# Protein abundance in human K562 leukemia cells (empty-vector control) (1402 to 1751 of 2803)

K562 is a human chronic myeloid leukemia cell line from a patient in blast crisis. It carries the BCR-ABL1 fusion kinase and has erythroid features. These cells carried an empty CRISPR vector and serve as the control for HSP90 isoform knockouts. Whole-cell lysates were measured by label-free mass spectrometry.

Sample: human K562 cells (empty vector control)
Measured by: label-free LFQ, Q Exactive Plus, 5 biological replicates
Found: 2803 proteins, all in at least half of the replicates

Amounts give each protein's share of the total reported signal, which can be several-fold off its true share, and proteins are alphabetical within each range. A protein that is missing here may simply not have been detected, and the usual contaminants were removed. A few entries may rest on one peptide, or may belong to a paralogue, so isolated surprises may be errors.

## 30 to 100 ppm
AARSD1 – Alanyl-tRNA editing protein Aarsd1 [Q9BTE6]
ABCF2 – ATP-binding cassette sub-family F member 2 [Q9UG63]
ABHD11 – sn-1-specific diacylglycerol lipase ABHD11 [Q8NFV4]
ACBD3 – Golgi resident protein GCP60 [Q9H3P7]
ACO1 – Cytoplasmic aconitate hydratase [P21399]
ADD1 – Alpha-adducin [P35611]
ADK – Adenosine kinase [P55263]
AFG2A – ATPase family gene 2 protein homolog A [Q8NB90]
AFG3L2 – Mitochondrial inner membrane m-AAA protease component AFG3L2 [Q9Y4W6]
AGL – Glycogen debranching enzyme [P35573]
AGPS – Alkyldihydroxyacetonephosphate synthase, peroxisomal [O00116]
AK6 – Adenylate kinase isoenzyme 6 [Q9Y3D8]
AKAP8L – A-kinase anchor protein 8-like [Q9ULX6]
AP1M1/AP1M2 – AP-1 complex subunit mu-1 [Q9BXS5]
AP2A1 – AP-2 complex subunit alpha-1 [O95782]
APMAP – Adipocyte plasma membrane-associated protein [Q9HDC9]
APOO – MICOS complex subunit MIC26 [Q9BUR5]
APOOL – MICOS complex subunit MIC27 [Q6UXV4]
ARF5 – ADP-ribosylation factor 5 [P84085]
ARHGAP1 – Rho GTPase-activating protein 1 [Q07960]
ARL1 – ADP-ribosylation factor-like protein 1 [P40616]
ARL6IP5 – PRA1 family protein 3 [O75915]
ARPC5L – Actin-related protein 2/3 complex subunit 5-like protein [Q9BPX5]
ASS1 – Argininosuccinate synthase [P00966]
ATG3 – Ubiquitin-like-conjugating enzyme ATG3 [Q9NT62]
ATP6V0C – V-type proton ATPase 16 kDa proteolipid subunit c [P27449]
ATP6V0D1 – V-type proton ATPase subunit d 1 [P61421]
ATP6V1C1 – V-type proton ATPase subunit C 1 [P21283]
ATP6V1G1/ATP6V1G2 – V-type proton ATPase subunit G 1 [O75348]
BRIX1 – Ribosome biogenesis protein BRX1 homolog [Q8TDN6]
BTK – Tyrosine-protein kinase BTK [Q06187]
C9orf78 – Splicing factor C9orf78 [Q9NZ63]
CCAR1 – Cell division cycle and apoptosis regulator protein 1 [Q8IX12]
CCDC47 – PAT complex subunit CCDC47 [Q96A33]
CCDC6 – Coiled-coil domain-containing protein 6 [Q16204]
CCDC86 – Coiled-coil domain-containing protein 86 [Q9H6F5]
CCNK – Cyclin-K [O75909]
CD2BP2 – CD2 antigen cytoplasmic tail-binding protein 2 [O95400]
CD47 – Leukocyte surface antigen CD47 [Q08722]
CDK5 – Cyclin-dependent kinase 5 [Q00535]
CDK5RAP3 – CDK5 regulatory subunit-associated protein 3 [Q96JB5]
CDK6 – Cyclin-dependent kinase 6 [Q00534]
CEBPZ – CCAAT/enhancer-binding protein zeta [Q03701]
CHCHD4 – Mitochondrial intermembrane space import and assembly protein 40 [Q8N4Q1]
CHMP1A – Charged multivesicular body protein 1a [Q9HD42]
CISD2 – CDGSH iron-sulfur domain-containing protein 2 [Q8N5K1]
CKAP5 – Cytoskeleton-associated protein 5 [Q14008]
CLINT1 – Clathrin interactor 1 [Q14677]
CLPX – ATP-dependent clpX-like chaperone, mitochondrial [O76031]
CMIP – C-Maf-inducing protein [Q8IY22]
CMPK2 – UMP-CMP kinase 2, mitochondrial [Q5EBM0]
CNOT1 – CCR4-NOT transcription complex subunit 1 [A5YKK6]
CNOT11 – CCR4-NOT transcription complex subunit 11 [Q9UKZ1]
COLGALT1 – Procollagen galactosyltransferase 1 [Q8NBJ5]
COPS7B – COP9 signalosome complex subunit 7b [Q9H9Q2]
CPNE1 – Copine-1 [Q99829]
CPNE3/CPNE2/CPNE9/… – Copine-3 [O75131]
CPSF7 – Cleavage and polyadenylation specificity factor subunit 7 [Q8N684]
CSDE1 – Cold shock domain-containing protein E1 [O75534]
CSTF1 – Cleavage stimulation factor subunit 1 [Q05048]
CSTF2 – Cleavage stimulation factor subunit 2 [P33240]
CSTF3 – Cleavage stimulation factor subunit 3 [Q12996]
CTNND1 – Catenin delta-1 [O60716]
CWC15 – Spliceosome-associated protein CWC15 homolog [Q9P013]
DDX18 – ATP-dependent RNA helicase DDX18 [Q9NVP1]
DDX27 – Probable ATP-dependent RNA helicase DDX27 [Q96GQ7]
DDX47 – Probable ATP-dependent RNA helicase DDX47 [Q9H0S4]
DNAAF5 – Dynein axonemal assembly factor 5 [Q86Y56]
DNAJA2 – DnaJ homolog subfamily A member 2 [O60884]
DNAJA3 – DnaJ homolog subfamily A member 3, mitochondrial [Q96EY1]
DNPEP – Aspartyl aminopeptidase [Q9ULA0]
DNTTIP2 – Deoxynucleotidyltransferase terminal-interacting protein 2 [Q5QJE6]
DPF2 – Zinc finger protein ubi-d4 [Q92785]
DRAP1 – Dr1-associated corepressor [Q14919]
DYNLL2 – Dynein light chain 2, cytoplasmic [Q96FJ2]
EBP – 3-beta-hydroxysteroid-Delta(8),Delta(7)-isomerase [Q15125]
EDC3 – Enhancer of mRNA-decapping protein 3 [Q96F86]
EIF1 – Eukaryotic translation initiation factor 1 [P41567]
EIF2A – Eukaryotic translation initiation factor 2A [Q9BY44]
EIF2B5 – Translation initiation factor eIF2B subunit epsilon [Q13144]
EMD – Emerin [P50402]
EMG1 – Ribosomal RNA small subunit methyltransferase NEP1 [Q92979]
EPHX2 – Bifunctional epoxide hydrolase 2 [P34913]
ERAP1 – Endoplasmic reticulum aminopeptidase 1 [Q9NZ08]
ERCC2 – General transcription and DNA repair factor IIH helicase subunit XPD [P18074]
EXOSC8 – Exosome complex component RRP43 [Q96B26]
EXOSC9 – Exosome complex component RRP45 [Q06265]
F11R – Junctional adhesion molecule A [Q9Y624]
FAHD2A – Oxaloacetate tautomerase FAHD2A, mitochondrial [Q96GK7]
FAM50A/FAM50B – Protein FAM50A [Q14320]
FAM98A – Protein FAM98A [Q8NCA5]
FDFT1 – Squalene synthase [P37268]
FDXR – NADPH:adrenodoxin oxidoreductase, mitochondrial [P22570]
FECH – Ferrochelatase, mitochondrial [P22830]
FOXK1 – Forkhead box protein K1 [P85037]
FOXRED1 – FAD-dependent oxidoreductase domain-containing protein 1 [Q96CU9]
FRG1 – Protein FRG1 [Q14331]
GABARAPL2/GABARAPL1/GABARAP – Gamma-aminobutyric acid receptor-associated protein-like 2 [P60520]
GALE – UDP-glucose 4-epimerase [Q14376]
GALNT2/GALNT4 – Polypeptide N-acetylgalactosaminyltransferase 2 [Q10471]
GATAD2B – Transcriptional repressor p66-beta [Q8WXI9]
GCDH – Glutaryl-CoA dehydrogenase, mitochondrial [Q92947]
GFM1 – Elongation factor G, mitochondrial [Q96RP9]
GFUS – GDP-L-fucose synthase [Q13630]
GIGYF2 – GRB10-interacting GYF protein 2 [Q6Y7W6]
GLUD2 – Glutamate dehydrogenase 2, mitochondrial [P49448]
GLYR1 – Cytokine-like nuclear factor N-PAC [Q49A26]
GMPR – GMP reductase 1 [P36959]
GNB1L – Guanine nucleotide-binding protein subunit beta-like protein 1 [Q9BYB4]
GNL3 – Guanine nucleotide-binding protein-like 3 [Q9BVP2]
GNPDA1/GNPDA2 – Glucosamine-6-phosphate deaminase 1 [P46926]
GOLGA2 – Golgin subfamily A member 2 [Q08379]
GOLPH3 – Golgi phosphoprotein 3 [Q9H4A6]
GPN1 – GPN-loop GTPase 1 [Q9HCN4]
GTF2F1 – General transcription factor IIF subunit 1 [P35269]
GTSF1 – Gametocyte-specific factor 1 [Q8WW33]
GUSB – Beta-glucuronidase [P08236]
HACD3 – Very-long-chain (3R)-3-hydroxyacyl-CoA dehydratase 3 [Q9P035]
HAX1 – HCLS1-associated protein X-1 [O00165]
HDDC2 – 5'-deoxynucleotidase HDDC2 [Q7Z4H3]
HDGFL2/HDGFL3 – Hepatoma-derived growth factor-related protein 2 [Q7Z4V5]
HEATR1 – HEAT repeat-containing protein 1 [Q9H583]
HEBP2 – Heme-binding protein 2 [Q9Y5Z4]
HEMGN – Hemogen [Q9BXL5]
HGH1 – Protein HGH1 homolog [Q9BTY7]
HK2/HK3 – Hexokinase-2 [P52789]
HM13 – Signal peptide peptidase [Q8TCT9]
HMGB3 – High mobility group protein B3 [O15347]
HMGCL – Hydroxymethylglutaryl-CoA lyase, mitochondrial [P35914]
HMGN1 – Non-histone chromosomal protein HMG-14 [P05114]
HNRNPA1L3 – Heterogeneous nuclear ribonucleoprotein A1-like 3 [A0A2R8Y4L2]
HSDL2 – Hydroxysteroid dehydrogenase-like protein 2 [Q6YN16]
HTATSF1 – 17S U2 SnRNP complex component HTATSF1 [O43719]
IDI1 – Isopentenyl-diphosphate Delta-isomerase 1 [Q13907]
IGF2R – Cation-independent mannose-6-phosphate receptor [P11717]
IK – Protein Red [Q13123]
ILKAP – Integrin-linked kinase-associated serine/threonine phosphatase 2C [Q9H0C8]
IPO8 – Importin-8 [O15397]
IQGAP2 – Ras GTPase-activating-like protein IQGAP2 [Q13576]
IRF2BP2 – Interferon regulatory factor 2-binding protein 2 [Q7Z5L9]
IWS1 – Protein IWS1 homolog [Q96ST2]
KDM1A – Lysine-specific histone demethylase 1A [O60341]
KDM3B – Lysine-specific demethylase 3B [Q7LBC6]
KIF2A – Kinesin-like protein [A0A6Q8PFA6]
KIF2C – Kinesin-like protein KIF2C [Q99661]
KPNA4 – Importin subunit alpha-3 [O00629]
KPNA6/KPNA5 – Importin subunit alpha-7 [O60684]
KRAS – GTPase KRas [P01116]
KTN1/MARF1 – Kinectin [Q86UP2]
KYAT3 – Kynurenine--oxoglutarate transaminase 3 [Q6YP21]
LACTB2 – Endoribonuclease LACTB2 [Q53H82]
LANCL2 – LanC-like protein 2 [Q9NS86]
LRRFIP1 – Leucine-rich repeat flightless-interacting protein 1 [Q32MZ4]
LSM1 – U6 snRNA-associated Sm-like protein LSm1 [O15116]
LSM14A – Protein LSM14 homolog A [Q8ND56]
LSM4 – U6 snRNA-associated Sm-like protein LSm4 [Q9Y4Z0]
LTA4H – Leukotriene A-4 hydrolase [P09960]
LYPLAL1 – Lysophospholipase-like protein 1 [Q5VWZ2]
LZTFL1 – Leucine zipper transcription factor-like protein 1 [Q9NQ48]
M0QYT0 – RRM domain-containing protein
MAGEB2 – Melanoma-associated antigen B2 [O15479]
MANF – Mesencephalic astrocyte-derived neurotrophic factor [P55145]
MAVS – Mitochondrial antiviral-signaling protein [Q7Z434]
METAP2 – Methionine aminopeptidase 2 [P50579]
METTL1 – tRNA (guanine-N(7)-)-methyltransferase [Q9UBP6]
MFAP1 – Microfibrillar-associated protein 1 [P55081]
MICOS13 – MICOS complex subunit MIC13 [Q5XKP0]
MIX23 – Protein MIX23 [Q4VC31]
MMUT – Methylmalonyl-CoA mutase, mitochondrial [P22033]
MOGS – Mannosyl-oligosaccharide glucosidase [Q13724]
MOV10 – Helicase MOV-10 [Q9HCE1]
MPHOSPH10 – U3 small nucleolar ribonucleoprotein protein MPP10 [O00566]
MRI1 – Methylthioribose-1-phosphate isomerase [Q9BV20]
MRPL1 – Large ribosomal subunit protein uL1m [Q9BYD6]
MRPL40 – Large ribosomal subunit protein mL40 [Q9NQ50]
MRPL41 – Large ribosomal subunit protein mL41 [Q8IXM3]
MRPL46 – Large ribosomal subunit protein mL46 [Q9H2W6]
MRPS34 – Small ribosomal subunit protein mS34 [P82930]
MRPS7 – Small ribosomal subunit protein uS7m [Q9Y2R9]
MTDH – Protein LYRIC [Q86UE4]
MTX1 – Metaxin-1 [Q13505]
NAE1 – NEDD8-activating enzyme E1 regulatory subunit [Q13564]
NCAPD2 – Condensin complex subunit 1 [Q15021]
NCLN – BOS complex subunit NCLN [Q969V3]
NDUFA12 – NADH dehydrogenase [ubiquinone] 1 alpha subcomplex subunit 12 [Q9UI09]
NDUFAF3 – NADH dehydrogenase [ubiquinone] 1 alpha subcomplex assembly factor 3 [Q9BU61]
NDUFAF4 – NADH dehydrogenase [ubiquinone] 1 alpha subcomplex assembly factor 4 [Q9P032]
NDUFB11 – NADH dehydrogenase [ubiquinone] 1 beta subcomplex subunit 11, mitochondrial [Q9NX14]
NDUFV2 – NADH dehydrogenase [ubiquinone] flavoprotein 2, mitochondrial [P19404]
NELFA – Negative elongation factor A [Q9H3P2]
NFU1 – NFU1 iron-sulfur cluster scaffold homolog, mitochondrial [Q9UMS0]
NIF3L1 – NIF3-like protein 1 [Q9GZT8]
NIPSNAP1 – Protein NipSnap homolog 1 [Q9BPW8]
NIPSNAP2 – Protein NipSnap homolog 2 [O75323]
NOL11 – Nucleolar protein 11 [Q9H8H0]
NOP56 – Nucleolar protein 56 [O00567]
NOP58 – Nucleolar protein 58 [Q9Y2X3]
NRBP1 – Nuclear receptor-binding protein [Q9UHY1]
NT5C3A – Cytosolic 5'-nucleotidase 3A [Q9H0P0]
NUDCD1 – NudC domain-containing protein 1 [Q96RS6]
NUDT4B/NUDT11/NUDT10 – Diphosphoinositol polyphosphate phosphohydrolase NUDT4B [A0A024RBG1]
NUFIP2 – FMR1-interacting protein NUFIP2 [Q7Z417]
NUP107 – Nuclear pore complex protein Nup107 [P57740]
NUP153 – Nuclear pore complex protein Nup153 [P49790]
NUP188 – Nucleoporin NUP188 [Q5SRE5]
NUP205 – Nuclear pore complex protein Nup205 [Q92621]
NUP35 – Nucleoporin NUP35 [Q8NFH5]
NUP37 – Nucleoporin Nup37 [Q8NFH4]
NUP88 – Nuclear pore complex protein Nup88 [Q99567]
OGDH/OGDHL – 2-oxoglutarate dehydrogenase complex component E1 [Q02218]
OPA1 – Dynamin-like GTPase OPA1, mitochondrial [O60313]
P3H1 – Prolyl 3-hydroxylase 1 [Q32P28]
P4HA1 – Prolyl 4-hydroxylase subunit alpha-1 [P13674]
PBDC1 – Protein PBDC1 [Q9BVG4]
PDHX – Pyruvate dehydrogenase protein X component, mitochondrial [O00330]
PDLIM5 – PDZ and LIM domain protein 5 [Q96HC4]
PEPD – Xaa-Pro dipeptidase [P12955]
PEX14 – Peroxisomal membrane protein PEX14 [O75381]
PGRMC2 – Membrane-associated progesterone receptor component 2 [O15173]
PHF5A – PHD finger-like domain-containing protein 5A [Q7RTV0]
PIN1/PIN1P1 – Peptidyl-prolyl cis-trans isomerase NIMA-interacting 1 [Q13526]
PITRM1 – Presequence protease, mitochondrial [Q5JRX3]
PLEC – Plectin [Q15149]
PLOD3 – Multifunctional procollagen lysine hydroxylase and glycosyltransferase LH3 [O60568]
POLDIP2 – Polymerase delta-interacting protein 2 [Q9Y2S7]
POLR1G – DNA-directed RNA polymerase I subunit RPA34 [O15446]
POLR2A – DNA-directed RNA polymerase II subunit RPB1 [P24928]
POLR2B – DNA-directed RNA polymerase II subunit RPB2 [P30876]
POLR2C – DNA-directed RNA polymerase II subunit RPB3 [P19387]
PPIE – Peptidyl-prolyl cis-trans isomerase E [Q9UNP9]
PPIL2 – RING-type E3 ubiquitin-protein ligase PPIL2 [Q13356]
PPP2R1B – Serine/threonine-protein phosphatase 2A 65 kDa regulatory subunit A beta isoform [P30154]
PRKAG1 – 5'-AMP-activated protein kinase subunit gamma-1 [P54619]
PRKAR1A – cAMP-dependent protein kinase type I-alpha regulatory subunit [P10644]
PRKAR2B – cAMP-dependent protein kinase type II-beta regulatory subunit [P31323]
PRP4K – Serine/threonine-protein kinase PRP4 homolog [Q13523]
PRPF3 – U4/U6 small nuclear ribonucleoprotein Prp3 [O43395]
PRPS2 – Ribose-phosphate pyrophosphokinase 2 [P11908]
PRPSAP1 – Phosphoribosyl pyrophosphate synthase-associated protein 1 [Q14558]
PSAP – Prosaposin [P07602]
PSMD9 – 26S proteasome non-ATPase regulatory subunit 9 [O00233]
PSME3IP1 – PSME3-interacting protein [Q9GZU8]
PSMG2 – Proteasome assembly chaperone 2 [Q969U7]
PTGES2 – Prostaglandin E synthase 2 [Q9H7Z7]
PTPN11 – Tyrosine-protein phosphatase non-receptor type 11 [Q06124]
PWP2 – Periodic tryptophan protein 2 homolog [Q15269]
PYCARD – Apoptosis-associated speck-like protein containing a CARD [Q9ULZ3]
RAB3GAP2 – Rab3 GTPase-activating protein non-catalytic subunit [Q9H2M9]
RAC2 – Ras-related C3 botulinum toxin substrate 2 [P15153]
RAD21/RAD21L1 – Double-strand-break repair protein rad21 homolog [O60216]
RBM27 – RNA-binding protein 27 [Q9P2N5]
RBM42 – RNA-binding protein 42 [Q9BTD8]
RCN1 – Reticulocalbin-1 [Q15293]
RCOR1/RCOR3 – REST corepressor 1 [Q9UKL0]
RELA – Transcription factor p65 [Q04206]
RER1 – Protein RER1 [O15258]
RHOT2 – Mitochondrial Rho GTPase 2 [Q8IXI1]
RING1 – E3 ubiquitin-protein ligase RING1 [Q06587]
RMDN1 – Regulator of microtubule dynamics protein 1 [Q96DB5]
ROCK2 – Rho-associated protein kinase 2 [O75116]
RRBP1 – Ribosome-binding protein 1 [Q9P2E9]
RRM2 – Ribonucleoside-diphosphate reductase subunit M2 [P31350]
RRP1 – Ribosomal RNA processing protein 1 homolog A [P56182]
RRP15 – RRP15-like protein [Q9Y3B9]
RTCA – RNA 3'-terminal phosphate cyclase [O00442]
S100A13 – Protein S100-A13 [Q99584]
SAFB2 – Scaffold attachment factor B2 [Q14151]
SAMM50 – Sorting and assembly machinery component 50 homolog [Q9Y512]
SAP18 – Histone deacetylase complex subunit SAP18 [O00422]
SAP30BP – SAP30-binding protein [Q9UHR5]
SARS2 – Serine--tRNA ligase, mitochondrial [Q9NP81]
SART1 – U4/U6.U5 tri-snRNP-associated protein 1 [O43290]
SCAF8 – SR-related and CTD-associated factor 8 [Q9UPN6]
SCAMP2 – Secretory carrier-associated membrane protein 2 [O15127]
SCAMP3 – Secretory carrier-associated membrane protein 3 [O14828]
SCAMP4 – Secretory carrier-associated membrane protein 4 [Q969E2]
SCFD1 – Sec1 family domain-containing protein 1 [Q8WVM8]
SCLY – Selenocysteine lyase [Q96I15]
SEH1L – Nucleoporin SEH1 [Q96EE3]
SEPHS1 – Selenide, water dikinase 1 [P49903]
SESN2/SESN3 – Sestrin-2 [P58004]
SF3B6 – Splicing factor 3B subunit 6 [Q9Y3B4]
SLC4A1AP – Kanadaptin [Q9BWU0]
SLK – STE20-like serine/threonine-protein kinase [Q9H2G2]
SLTM – SAFB-like transcription modulator [Q9NWH9]
SMARCA4 – SWI/SNF-related matrix-associated actin-dependent regulator of chromatin subfamily A member 4 [P51532]
SMARCA5 – SWI/SNF-related matrix-associated actin-dependent regulator of chromatin subfamily A member 5 [O60264]
SMARCE1 – SWI/SNF-related matrix-associated actin-dependent regulator of chromatin subfamily E member 1 [Q969G3]
SMC2 – Structural maintenance of chromosomes protein 2 [O95347]
SMIM1 – Small integral membrane protein 1 [B2RUZ4]
SNX2 – Sorting nexin-2 [O60749]
SNX5 – Sorting nexin-5 [Q9Y5X3]
SNX9 – Sorting nexin-9 [Q9Y5X1]
SORT1 – Sortilin [Q99523]
SPC25 – Kinetochore protein Spc25 [Q9HBM1]
SRPK1 – SRSF protein kinase 1 [Q96SB4]
SSR3 – Translocon-associated protein subunit gamma [Q9UNL2]
SSU72 – RNA polymerase II subunit A C-terminal domain phosphatase SSU72 [Q9NP77]
STAM – Signal transducing adapter molecule 1 [Q92783]
STAU2 – Double-stranded RNA-binding protein Staufen homolog 2 [Q9NUL3]
STIM1 – Stromal interaction molecule 1 [Q13586]
STRBP – Spermatid perinuclear RNA-binding protein [Q96SI9]
STRN – Striatin [O43815]
STX7 – Syntaxin-7 [O15400]
STXBP2 – Syntaxin-binding protein 2 [Q15833]
SUCLA2 – Succinate--CoA ligase [ADP-forming] subunit beta, mitochondrial [Q9P2R7]
SYPL1 – Synaptophysin-like protein 1 [Q16563]
TES – Testin [Q9UGI8]
TFB1M – Dimethyladenosine transferase 1, mitochondrial [Q8WVM0]
TGM2 – Protein-glutamine gamma-glutamyltransferase 2 [P21980]
THYN1 – Thymocyte nuclear protein 1 [Q9P016]
TKFC – Triokinase/FMN cyclase [Q3LXA3]
TMED5 – Transmembrane emp24 domain-containing protein 5 [Q9Y3A6]
TMEM33 – Transmembrane protein 33 [P57088]
TOMM34 – Mitochondrial import receptor subunit TOM34 [Q15785]
TOP1/TOP1MT – DNA topoisomerase 1 [P11387]
TPD52L2 – Tumor protein D54 [O43399]
TRAPPC3 – Trafficking protein particle complex subunit 3 [O43617]
TRIP13 – Pachytene checkpoint protein 2 homolog [Q15645]
TRMT10C – tRNA methyltransferase 10 homolog C [Q7L0Y3]
TRNT1 – CCA tRNA nucleotidyltransferase 1, mitochondrial [Q96Q11]
TSEN15 – tRNA-splicing endonuclease subunit Sen15 [Q8WW01]
TSR1 – Pre-rRNA-processing protein TSR1 homolog [Q2NL82]
TUBG1/TUBG2 – Tubulin gamma-1 chain [P23258]
UBA3 – NEDD8-activating enzyme E1 catalytic subunit [Q8TBC4]
UBA5 – Ubiquitin-like modifier-activating enzyme 5 [Q9GZZ9]
UBAC1 – Ubiquitin-associated domain-containing protein 1 [Q9BSL1]
UBLCP1 – Ubiquitin-like domain-containing CTD phosphatase 1 [Q8WVY7]
UBR4 – E3 ubiquitin-protein ligase UBR4 [Q5T4S7]
UCK2/UCK1 – Uridine-cytidine kinase 2 [Q9BZX2]
UGDH – UDP-glucose 6-dehydrogenase [O60701]
UMPS – Uridine 5'-monophosphate synthase [P11172]
USP15 – Ubiquitin carboxyl-terminal hydrolase 15 [Q9Y4E8]
UTP15 – U3 small nucleolar RNA-associated protein 15 homolog [Q8TED0]
VAMP2 – Vesicle-associated membrane protein 2 [P63027]
VAMP7 – Vesicle-associated membrane protein 7 [P51809]
VAPB – Vesicle-associated membrane protein-associated protein B/C [O95292]
VPS4B – Vacuolar protein sorting-associated protein 4B [O75351]
WASF2/WASF3 – Actin-binding protein WASF2 [Q9Y6W5]
WDR18 – WD repeat-containing protein 18 [Q9BV38]
WDR43 – WD repeat-containing protein 43 [Q15061]
XPNPEP1 – Xaa-Pro aminopeptidase 1 [Q9NQW7]
XRCC1 – DNA repair protein XRCC1 [P18887]
XRN2 – 5'-3' exoribonuclease 2 [Q9H0D6]
YARS2 – Tyrosine--tRNA ligase, mitochondrial [Q9Y2Z4]
YLPM1 – YLP motif-containing protein 1 [P49750]
ZNF622 – Cytoplasmic 60S subunit biogenesis factor ZNF622 [Q969S3]
ZPR1 – Zinc finger protein ZPR1 [O75312]
ZW10 – Centromere/kinetochore protein zw10 homolog [O43264]
ZYX – Zyxin [Q15942]